Oleoyl glycine

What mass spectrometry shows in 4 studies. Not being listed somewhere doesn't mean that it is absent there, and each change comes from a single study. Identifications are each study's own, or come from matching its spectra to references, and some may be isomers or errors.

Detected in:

blood plasma (Homo sapiens)  1 study
feces (Homo sapiens)  1 study
thyroid (Homo sapiens)  1 study
hippocampus (Rattus norvegicus)  1 study
cortex (Rattus norvegicus)  1 study
hypothalamus (Rattus norvegicus)  1 study
adrenal gland (Rattus norvegicus)  1 study
small intestine (Rattus norvegicus)  1 study
vena cava (Rattus norvegicus)  1 study